GOLGA5, golgin A5, Equus caballus

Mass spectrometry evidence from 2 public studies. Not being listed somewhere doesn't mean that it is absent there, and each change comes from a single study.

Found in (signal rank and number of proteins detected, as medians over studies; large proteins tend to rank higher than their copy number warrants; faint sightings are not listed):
- myofibroblasts	#1600 of 3200 (1 study)
- right atrium	#3100 of 4800 (1 study)
- left atrium	#3100 of 4500 (1 study)
- left ventricle	#3200 of 4500 (1 study)